**SM 18:1;O2/24:0**

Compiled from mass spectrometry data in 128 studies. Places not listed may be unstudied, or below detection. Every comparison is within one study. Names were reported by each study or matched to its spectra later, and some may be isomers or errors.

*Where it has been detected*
- blood plasma (Homo sapiens)	26 studies
- blood plasma (Mus musculus)	10 studies
- liver (Mus musculus)	9 studies
- blood serum (Mus musculus)	8 studies
- blood serum (Homo sapiens)	6 studies
- feces (Homo sapiens)	3 studies
- heart (Mus musculus)	3 studies
- brain (Mus musculus)	3 studies
- HEK293 cells (Homo sapiens)	2 studies
- iPSC-derived microglia (Homo sapiens)	2 studies
- ear skin (Mus musculus)	2 studies
- skeletal muscle (Mus musculus)	2 studies
- cecal contents (Mus musculus)	2 studies
- bone marrow-derived macrophages (Mus musculus)	2 studies
- spinal cord (Mus musculus)	2 studies
- right ventricle (Ovis aries)	2 studies
- right ventricle (Rattus norvegicus)	2 studies
- skeletal muscle (Bos taurus)	1 study
- MDCK cells (Canis lupus familiaris)	1 study
- dried blood spots (Homo sapiens)	1 study
- keratinocytes (Homo sapiens)	1 study
- fibroblasts (Homo sapiens)	1 study
- pancreatic cyst fluid (Homo sapiens)	1 study
- liver (Homo sapiens)	1 study
- urine (Homo sapiens)	1 study
- dedifferentiated liposarcoma cells (Homo sapiens)	1 study
- dermal fibroblasts (Homo sapiens)	1 study
- CD4+ T cells (Homo sapiens)	1 study
- Th17 cells (Homo sapiens)	1 study
- breast milk (Homo sapiens)	1 study
- melanoma xenograft tumor (Homo sapiens with Mus musculus)	1 study
- esophagus (Homo sapiens)	1 study
- Jurkat cells (Homo sapiens)	1 study
- activated T cell blasts (Homo sapiens)	1 study
- bone (Homo sapiens)	1 study
- brain organoids (Homo sapiens)	1 study
- superior frontal white matter (Homo sapiens)	1 study
- superior parietal white matter (Homo sapiens)	1 study
- fallopian tube epithelial cells (Homo sapiens)	1 study
- ovarian cancer cells (Homo sapiens)	1 study
- A375 cells (Homo sapiens)	1 study
- hippocampus (Homo sapiens)	1 study
- HCT116 spheroids (Homo sapiens)	1 study
- HT-29 spheroids (Homo sapiens)	1 study
- U2OS cells (Homo sapiens)	1 study
- MCF-7 cells (Homo sapiens)	1 study
- T-47D cells (Homo sapiens)	1 study
- A549 cells (Homo sapiens)	1 study
- T3M4 cells (Homo sapiens)	1 study
- MIA PaCa-2 cells (Homo sapiens)	1 study
- dorsolateral prefrontal cortex (Homo sapiens)	1 study
- HT-1080 cells (Homo sapiens)	1 study
- adipocyte spheroids (Homo sapiens)	1 study
- glioblastoma stem cells (Homo sapiens)	1 study
- microglia (Homo sapiens)	1 study
- brain (Mesocricetus auratus)	1 study
- C2C12 cells (Mus musculus)	1 study
- adrenal gland (Mus musculus)	1 study
- brown adipose tissue (Mus musculus)	1 study
- eye (Mus musculus)	1 study
- kidney (Mus musculus)	1 study
- small intestine (Mus musculus)	1 study
- testis (Mus musculus)	1 study
- white adipose tissue (Mus musculus)	1 study
- epididymal adipose tissue (Mus musculus)	1 study
- cerebral cortex (Mus musculus)	1 study
- RAW264.7 cells (Mus musculus)	1 study
- liver tumor (Mus musculus)	1 study
- blood plasma (Mus musculus with Plasmodium chabaudi)	1 study
- cortical neurons (Mus musculus)	1 study
- spleen B cells (Mus musculus)	1 study
- blood serum (Mus musculus with Toxoplasma gondii)	1 study
- cultured kidney cells (Mus musculus)	1 study
- lung (Mus musculus)	1 study
- lung (Mus musculus with Mycobacterium tuberculosis)	1 study
- inguinal adipose tissue (Mus musculus)	1 study
- perigonadal adipose tissue (Mus musculus)	1 study
- stomach contents (Mus musculus)	1 study
- proximal small intestine contents (Mus musculus)	1 study
- mid small intestine contents (Mus musculus)	1 study
- distal small intestine contents (Mus musculus)	1 study
- colon contents (Mus musculus)	1 study
- heart ventricle (Mus musculus)	1 study
- bronchoalveolar lavage fluid (Mus musculus)	1 study
- CD4+ T cells (Mus musculus)	1 study
- portal vein plasma (Mus musculus)	1 study
- microglia (Mus musculus)	1 study
- cortex (Mus musculus)	1 study
- spleen (Myotis lucifugus)	1 study
- spleen (Myotis lucifugus with Pseudogymnoascus destructans)	1 study
- amniotic fluid (Rattus norvegicus)	1 study
- blood plasma (Rattus norvegicus)	1 study
- blood plasma (Tamiasciurus hudsonicus)	1 study
- cultured cells (Trypanosoma brucei brucei)	1 study
- feces (microbial community with Homo sapiens)	1 study

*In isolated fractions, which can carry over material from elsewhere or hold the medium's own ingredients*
- corpus luteum, lipid droplets (Bos taurus)	1 study
- skeletal muscle, mitochondria (Homo sapiens)	1 study
- SH-SY5Y cells, endolysosomes (Homo sapiens)	1 study
- U2OS cells, mitochondria (Homo sapiens)	1 study
- U2OS cells, SMA-solubilized mitochondrial membranes (Homo sapiens)	1 study
- frontal cortex, extracellular vesicles (Homo sapiens)	1 study
- RAW264.7 cells, dense microsomes (Mus musculus)	1 study
- RAW264.7 cells, mitochondria (Mus musculus)	1 study
- RAW264.7 cells, nucleus (Mus musculus)	1 study
- RAW264.7 cells, plasma membrane (Mus musculus)	1 study
- heart, mitochondria (Mus musculus)	1 study
- kidney cortex, mitochondria (Rattus norvegicus)	1 study

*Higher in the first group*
- adipose tissue of wild-caught male Mozambique tilapia from Loskop Dam; pansteatitis vs healthy, in males: 2.8x (n=9)
- bone marrow-derived macrophages from male C57BL/6J mice; TLR2 ligand (48 h) vs untreated: 1.6x (n=4)
- bone marrow-derived macrophages from C57BL/6J mice; TLR3 ligand (48 h) vs untreated, TRIF knockout: 1.6x (n=4)
- cecal contents of C57BL/6J mice; metronidazole vs placebo, both on high-fat diet: 6.1x (n=4)
- cecal contents of C57BL/6J mice; vancomycin vs placebo, both on high-fat diet: 9.4x (n=4)
- mouse Ift88-null kidney cells; Ift88 knockout vs Ift88 rescue: 1.7x (n=6)
- human feces; colorectal cancer vs healthy controls: 1.9x (n=30)
- human RKI1 patient-derived glioblastoma stem cells; CMPD1 (25 µM, 14 days) persister cells vs untreated parent cells: 8.5x (n=3)
- human MCF-7 breast cancer cells; giredestrant (7 days) vs DMSO: 1.9x (n=4)
- human MCF-7 breast cancer cells; giredestrant (14 days) vs DMSO: 2.9x (n=4)
- human MCF-7 breast cancer cells; giredestrant (1 nM, 7 days) vs DMSO: 1.9x (n=4)
- human MCF-7 breast cancer cells; palbociclib (200 nM, 7 days) vs DMSO: 1.5x (n=4)
- human MCF-7 breast cancer cells; giredestrant plus palbociclib (7 days) vs DMSO: 1.9x (n=4)

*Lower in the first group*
- plasma of 129S1/SvImJ mice from Jackson Laboratory; high-fat diet with placebo vs chow diet: 1.8x (n=4)
- blood plasma from adult patients undergoing surgery; cirrhosis vs normal liver histology: 1.7x (n=20)
- blood plasma of 26-week-old female mice; alkylglycerol diet vs standard chow, in non-transgenic mice: 1.6x (n=11)
- serum of adult people; sepsis-induced indirect (extrapulmonary) ARDS vs healthy controls: 2.6x (n=30)
- serum of adult people; sepsis-induced direct (pulmonary) ARDS vs healthy controls: 2.3x (n=30)
- serum of Plp1-iCKO-Myrf mice; Sob-AM2 chow vs control chow in Cre-positive mice, 18 weeks after tamoxifen: 1.6x (n=8)
- bone marrow-derived macrophages from male C57BL/6J mice; TLR4 ligand (48 h) vs no ligand, both preloaded with acetylated LDL: 1.6x (n=4)
- brain of Plp1-iCKO-Myrf mice; Sob-AM2 chow vs control chow in Cre-positive mice, 12 weeks after tamoxifen: 1.7x (n=8)
- in vitro differentiated CD4+ T cells from wild-type C57BL/6 mice; Th17 conditions vs no added cytokines, wild type: 5.4x (n=3)
- cecal contents of 129S1/SvImJ mice; high-fat diet (placebo water) vs chow diet: 5x (n=4)
- cecal contents of 129S6/SvEvTac mice; high-fat diet (placebo water) vs chow diet: 32x (n=4)
- cultured bloodstream-form Trypanosoma brucei brucei strain 427 cells; MMV688796 (0.5 µM, 5 h) vs DMSO: 2.3x (n=3)
- liver of 8-10 week old male C57BL/6J mice; Fads2 knockout vs wild type: 1.6x (n=3)
- liver of female humanized PPARa mice; PFOA vs vehicle: 2.7x (n=6)
- spinal cord of Plp1-iCKO-Myrf mice; Cre-positive (Myrf loss) vs Cre-negative, 12 weeks after tamoxifen: 1.6x (n=5)
- spinal cord of Plp1-iCKO-Myrf mice; Cre-positive (Myrf loss) vs Cre-negative, 18 weeks after tamoxifen: 1.5x (n=8)
- splenic B cells isolated from mice; SCAP knockout vs wild type, anti-CD40 24 h: 1.6x (n=4)